== ADD1 (Alpha-adducin) in Homo sapiens (entries 1 to 241 of 1207) ==

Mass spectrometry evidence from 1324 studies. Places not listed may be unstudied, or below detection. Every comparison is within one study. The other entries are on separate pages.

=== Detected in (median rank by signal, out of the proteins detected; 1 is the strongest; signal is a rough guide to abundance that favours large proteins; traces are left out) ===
infected red blood cells (Plasmodium falciparum with Homo sapiens)  rank 36 of 1900 (1 study)
CA1 region of hippocampus  rank 100 of 5300 (1 study)
amygdala  rank 67 of 1700 (1 study)
perirhinal cortex  rank 110 of 4900 (1 study)
entorhinal cortex  rank 120 of 4800 (1 study)
temporal cortex  rank 140 of 4800 (2 studies, 120 to 160)
iPSC-derived retinal pigment epithelium  rank 180 of 7600 (1 study)
hippocampal graft (Homo sapiens with Mus musculus)  rank 200 of 7600 (1 study)
middle temporal gyrus  rank 130 of 3200 (1 study)
dorsolateral prefrontal cortex  rank 140 of 2800 (1 study)
olfactory bulb  rank 140 of 3000 (2 studies, 94 to 190)
DKFZ-BT40 cells  rank 200 of 5600 (1 study)
sensorimotor cortex  rank 150 of 3200 (1 study)
cerebellum  rank 170 of 3700 (5 studies, 100 to 370)
substantia nigra  rank 180 of 3200 (4 studies, 120 to 240)
hippocampus  rank 200 of 4100 (4 studies, 110 to 330)
reticulocytes  rank 110 of 1200 (1 study)
dentate gyrus  rank 220 of 4900 (1 study)
brain  rank 220 of 4300 (6 studies, 130 to 380)
glioblastoma tumor  rank 200 of 3100 (1 study)
DKFZ-BT66 cells  rank 270 of 5700 (1 study)
brainstem  rank 240 of 4000 (1 study)
temporal lobe  rank 230 of 3800 (1 study)
iris  rank 210 of 2800 (1 study)
induced hepatocytes  rank 310 of 5900 (1 study)
motor cortex  rank 220 of 3000 (1 study)
frontal cortex  rank 240 of 3500 (6 studies, 110 to 290)
bone marrow reticulocytes  rank 170 of 1700 (1 study)
induced neurons  rank 310 of 5900 (5 studies, 160 to 790)
cerebral cortex  rank 280 of 4600 (6 studies, 140 to 410)
red blood cells  rank 91 of 490 (9 studies, middle half 57 to 95)
prefrontal cortex  rank 170 of 1600 (3 studies, 130 to 320)
cortical organoids  rank 290 of 4900 (4 studies, 120 to 430)
occipital cortex  rank 260 of 3800 (1 study)
meningioma  rank 140 of 1100 (3 studies, 55 to 230)
parietal cortex  rank 280 of 3700 (1 study)
kidney tubules  rank 320 of 5000 (1 study)
cerebral thrombus  rank 110 of 530 (1 study)
skeletal muscle myotubes  rank 290 of 3400 (2 studies, 280 to 310)
iPSC-derived neurons  rank 450 of 6800 (6 studies, 280 to 1200)
medulla oblongata  rank 300 of 2900 (1 study)
testis  rank 360 of 3900 (2 studies, 270 to 440)
mitral valve  rank 320 of 3000 (1 study)
Tig120 fibroblasts  rank 380 of 3500 (1 study)
naive T cells  rank 470 of 5400 (1 study)
white matter  rank 310 of 2000 (6 studies, 150 to 490)
CD4+ T cells  rank 610 of 7700 (3 studies, 590 to 1600)
pluripotent stem cell-derived neurons  rank 450 of 4100 (1 study)
vestibular schwannoma  rank 160 of 530 (1 study)
midbrain organoids  rank 480 of 4400 (2 studies, 190 to 760)
iPSC-derived neural cells  rank 670 of 8300 (1 study)
brain organoids (Homo sapiens with Oropouche virus)  rank 540 of 5200 (1 study)
lentoid bodies  rank 690 of 8700 (1 study)
medulloblastoma  rank 660 of 7700 (2 studies, 640 to 680)
kidney tubulointerstitium  rank 630 of 6800 (1 study)
retina  rank 490 of 4100 (2 studies, 440 to 540)
medulloblastoma tumor  rank 700 of 8300 (1 study)
conventional CD4+ T cells  rank 430 of 3000 (1 study)
choroid plexus organoids  rank 630 of 6300 (1 study)
1321N1 cells  rank 820 of 11000 (1 study)
iPSC-derived cortical neurons  rank 590 of 5500 (2 studies, 430 to 740)
synovial membrane  rank 660 of 7000 (1 study)
anus  rank 400 of 2600 (1 study)
high-grade glioma  rank 470 of 3500 (2 studies, 320 to 620)
blood  rank 250 of 950 (3 studies, 170 to 380)
bone marrow mesenchymal stromal cells  rank 560 of 4800 (2 studies, 530 to 600)
intervertebral disc  rank 310 of 1400 (1 study)
HFFF-TERT fibroblasts (Homo sapiens with human cytomegalovirus)  rank 640 of 5800 (1 study)
neural stem cells  rank 780 of 8400 (2 studies, 540 to 1000)
meninges  rank 450 of 2800 (2 studies, 430 to 470)
spinal cord  rank 250 of 820 (1 study)
adrenal medulla  rank 430 of 2400 (1 study)
Purkinje cells  rank 520 of 3400 (1 study)
intestinal epithelial cell monolayers  rank 660 of 5500 (1 study)
LGG275 astrocytoma cells  rank 660 of 5300 (1 study)
glomeruli  rank 530 of 3400 (2 studies, 200 to 860)
neurons  rank 700 of 5800 (1 study)
KM12L4a cells  rank 690 of 5600 (1 study)
right atrium  rank 670 of 5200 (2 studies, 650 to 680)
hepatic progenitor cells  rank 540 of 3400 (1 study)
cortical plate  rank 480 of 2600 (1 study)
MRC-5 cells (Homo sapiens with Simian adenovirus Y25 with Severe acute respiratory syndrome coronavirus 2)  rank 720 of 5900 (1 study)
mural thrombus  rank 390 of 1700 (1 study)
osteoblasts  rank 790 of 7100 (1 study)
dental pulp stem cells  rank 620 of 4400 (1 study)
colon goblet cells  rank 780 of 6800 (1 study)
retinal pigment epithelium  rank 800 of 7100 (1 study)
brainstem organoids  rank 520 of 3000 (1 study)
memory T cells  rank 710 of 5500 (1 study)
CD3+ T cells  rank 540 of 3100 (1 study)
iPSC-derived cardiomyocytes  rank 660 of 4600 (8 studies, middle half 620 to 900)
glomerulus  rank 390 of 1700 (4 studies, 340 to 1000)
hESC-derived organoids  rank 820 of 7200 (1 study)
double-positive cells  rank 740 of 5800 (1 study)
cerebellar cortex  rank 330 of 1100 (2 studies, 290 to 370)
iPSC-derived midbrain dopaminergic neurons  rank 800 of 6800 (2 studies, 310 to 1300)
skull  rank 630 of 4200 (2 studies, 480 to 790)
subplate  rank 280 of 830 (1 study)
intestinal organoid monolayers (Homo sapiens with microbial community)  rank 780 of 6300 (1 study)
Huh7 cells (Homo sapiens with SARS coronavirus)  rank 790 of 6500 (1 study)
LS1034 cells  rank 880 of 7900 (1 study)
brain parenchyma  rank 240 of 570 (1 study)
HCA2 fibroblasts  rank 440 of 2000 (1 study)
cerebral organoids  rank 760 of 5700 (8 studies, middle half 700 to 890)
telencephalic organoids  rank 770 of 5900 (1 study)
kidney cortex  rank 560 of 3100 (3 studies, 550 to 600)
LS180 cells  rank 1000 of 11000 (1 study)
regulatory T cells  rank 560 of 3100 (1 study)
temporal artery  rank 660 of 4200 (1 study)
synovial fibroblasts  rank 650 of 4100 (2 studies, 370 to 930)
stem cell-derived cardiomyocyte aggregates  rank 650 of 4000 (1 study)
iPSC-derived midbrain progenitor cells  rank 840 of 6700 (1 study)
LX-2 cells  rank 880 of 7300 (2 studies, 680 to 1100)
intestine  rank 510 of 2400 (2 studies, 370 to 640)
induced pluripotent stem cells  rank 870 of 7000 (20 studies, middle half 750 to 1100)
pancreatic tumor  rank 950 of 8200 (2 studies, 890 to 1000)
hepatocyte-like cells  rank 600 of 3300 (1 study)
KM12 cells  rank 780 of 5500 (2 studies, 610 to 950)
embryoid bodies  rank 900 of 7200 (1 study)
liver sinusoidal endothelial cells  rank 880 of 6800 (1 study)
coronary artery smooth muscle cells  rank 640 of 3600 (2 studies, 510 to 760)
skull bone marrow  rank 700 of 4300 (1 study)
hepatic stellate cells  rank 850 of 6400 (1 study)
left atrium  rank 780 of 5300 (1 study)
sural nerve  rank 320 of 920 (1 study)
iPSC-derived astrocytes (Homo sapiens with JC polyomavirus)  rank 930 of 7600 (1 study)
CD4+CCR6+ T cells  rank 760 of 5000 (1 study)
frontal lobe  rank 590 of 3000 (1 study)
tumor  rank 850 of 6200 (1 study)
fibroblasts (Homo sapiens with Murine respirovirus)  rank 930 of 7300 (1 study)
embryonic stem cells  rank 910 of 7100 (6 studies, 640 to 1400)
mesangial cells  rank 910 of 6800 (1 study)
Huh7 cells (Homo sapiens with MERS coronavirus)  rank 920 of 6900 (1 study)
ovary  rank 660 of 3600 (2 studies, 650 to 680)
testicular peritubular cells  rank 560 of 2600 (2 studies, 390 to 730)
ReN-derived astrocytes  rank 540 of 2300 (1 study)
metastatic pancreatic ductal adenocarcinoma tumor  rank 930 of 7000 (1 study)
peripheral blood mononuclear cells  rank 860 of 5900 (5 studies, 510 to 1200)
Caco-2 cells  rank 790 of 4900 (6 studies, 500 to 1100)
iPSC-derived dopaminergic neurons  rank 1100 of 8800 (1 study)
colon mucosa  rank 690 of 3700 (4 studies, 600 to 820)
Huh7 cells (Homo sapiens with Severe acute respiratory syndrome coronavirus 2)  rank 870 of 5900 (2 studies, 830 to 920)
brown adipocytes  rank 630 of 3100 (1 study)
meibomian gland carcinoma cells  rank 700 of 3800 (1 study)
skin  rank 680 of 3400 (9 studies, middle half 560 to 940)
iPSC-derived neuronal cells  rank 1000 of 7600 (1 study)
iPSC-derived astrocytes  rank 950 of 6800 (4 studies, 630 to 2300)
valve interstitial cells  rank 1000 of 7600 (1 study)
LPS141 cells  rank 950 of 6600 (1 study)
myospheres  rank 580 of 2500 (1 study)
H9 embryonic stem cells  rank 790 of 4600 (1 study)
activated CD4+ T cells  rank 690 of 3400 (1 study)
brain capillary  rank 240 of 390 (1 study)
cardiac fibroblasts  rank 670 of 3200 (2 studies, 570 to 770)
exocrine pancreas parenchyma  rank 590 of 2500 (1 study)
Huh7 cells  rank 1000 of 7000 (12 studies, middle half 790 to 1200)
CD8+ CAR-T cells  rank 950 of 6400 (1 study)
ovarian tumor  rank 1000 of 7300 (3 studies, 1000 to 1600)
blood neutrophils  rank 710 of 3500 (10 studies, middle half 540 to 900)
vertebra bone marrow  rank 890 of 5400 (1 study)
pancreatic stroma  rank 540 of 2000 (1 study)
iPSC-derived podocytes  rank 700 of 3400 (1 study)
dental pulp  rank 360 of 870 (1 study)
TIG-3 cells  rank 1000 of 6700 (1 study)
cortical neurons  rank 570 of 2200 (1 study)
Flp-In T-REx 293 cells  rank 1100 of 8300 (1 study)
ERα-CALUX cells  rank 850 of 4700 (1 study)
skin fibroblasts  rank 800 of 4100 (9 studies, middle half 460 to 880)
peripheral nerve  rank 260 of 450 (1 study)
small airway  rank 640 of 2600 (1 study)
cerebellar white matter  rank 370 of 890 (1 study)
KYSE-270 cells  rank 1100 of 8300 (1 study)
NB1 cells  rank 1200 of 8300 (2 studies, 1100 to 1200)
lymph node perfusate  rank 490 of 1500 (1 study)
thoracic aorta  rank 1000 of 6800 (1 study)
internal thoracic artery endothelial cells  rank 700 of 3000 (1 study)
NT2 cells  rank 990 of 6100 (2 studies, 720 to 1300)
adrenal gland  rank 1000 of 6300 (3 studies, 730 to 1400)
platelets  rank 730 of 3300 (6 studies, 97 to 1000)
iPSC-derived cardiac cells  rank 1100 of 6800 (1 study)
PSN1 cells  rank 1200 of 8900 (1 study)
neural progenitor cells  rank 980 of 5700 (5 studies, 800 to 1600)
blood platelets  rank 650 of 2600 (4 studies, 340 to 960)
aortic valve  rank 800 of 3800 (1 study)
NT2-D1 cells  rank 900 of 4800 (1 study)
Caco-2 cells (Homo sapiens with Severe acute respiratory syndrome coronavirus 2)  rank 920 of 5100 (4 studies, 800 to 1300)
tonsil  rank 780 of 3600 (2 studies, 710 to 840)
iPS cells  rank 760 of 3400 (5 studies, 580 to 1500)
AML blasts  rank 990 of 5800 (2 studies, 980 to 1000)
induced regulatory T cells  rank 770 of 3500 (1 study)
transplanted colon organoids  rank 900 of 4700 (1 study)
293T cells (Homo sapiens with Severe acute respiratory syndrome coronavirus 2)  rank 1100 of 7600 (1 study)
HEK293T cells (Homo sapiens with Human immunodeficiency virus 1)  rank 370 of 800 (1 study)
differentiated neural progenitor cells  rank 1000 of 5900 (1 study)
pelvis bone marrow  rank 980 of 5500 (1 study)
cardiac organoids  rank 960 of 5200 (2 studies, 430 to 1500)
ventricular zone  rank 680 of 2600 (1 study)
patient-derived tumoroids  rank 1100 of 6600 (1 study)
Hep3B2.1-7 cells  rank 1100 of 6600 (1 study)
right atrial appendage  rank 840 of 3900 (1 study)
peripheral blood AML blasts  rank 1000 of 5500 (1 study)
vertebra  rank 1000 of 5700 (1 study)
umbilical cord blood  rank 640 of 2200 (1 study)
melanoma tumor  rank 710 of 2700 (1 study)
dermal fibroblasts  rank 990 of 5300 (10 studies, middle half 920 to 1400)
breast  rank 890 of 4200 (4 studies, 450 to 1100)
dorsal subventricular zone  rank 380 of 770 (1 study)
lung  rank 700 of 2600 (9 studies, middle half 400 to 870)
organotypic epidermis  rank 1100 of 6700 (1 study)
spleen  rank 790 of 3200 (1 study)
bone marrow stromal cells  rank 740 of 2800 (2 studies, 620 to 850)
enteroids  rank 1100 of 6300 (1 study)
HEK293A cells  rank 920 of 4400 (1 study)
colon submucosa/wall  rank 760 of 3000 (1 study)
fibroblasts  rank 1100 of 5700 (6 studies, 870 to 1500)
kidney  rank 770 of 3000 (9 studies, middle half 620 to 1100)
jejunal mucosa  rank 1100 of 6400 (1 study)
ileum  rank 840 of 3500 (1 study)
honeycomb cyst airway  rank 840 of 3500 (1 study)
cerebral arteries  rank 290 of 430 (1 study)
thyroid gland  rank 900 of 4000 (3 studies, 590 to 950)
pancreatic neuroendocrine neoplasm  rank 1200 of 7000 (1 study)
thrombus  rank 610 of 1800 (2 studies, 340 to 870)
craniopharyngioma  rank 870 of 3600 (1 study)
iPSC-derived cardioids  rank 980 of 4600 (1 study)
colon  rank 960 of 4300 (8 studies, middle half 760 to 1100)
striatum  rank 420 of 840 (1 study)
placenta barrier model  rank 1200 of 7000 (1 study)
kidney organoids  rank 910 of 3800 (2 studies, 860 to 960)
urinary bladder  rank 1000 of 4600 (1 study)
stem cell-derived cerebral organoids  rank 1100 of 5600 (1 study)
skin tumor  rank 1200 of 6500 (1 study)
left atrial appendage  rank 700 of 2200 (1 study)
CD8+ T cells  rank 730 of 2400 (2 studies, 650 to 810)
neural retina  rank 430 of 810 (1 study)
visceral adipose tissue  rank 710 of 2300 (3 studies, 460 to 760)
glioblastoma  rank 880 of 3400 (8 studies, middle half 410 to 1300)
BT40 cells  rank 1000 of 4600 (1 study)
cytotrophoblast progenitor cells  rank 820 of 2900 (1 study)
SW1710 cells  rank 760 of 2500 (1 study)
mesenchymal stem cells  rank 1100 of 4800 (4 studies, 720 to 1700)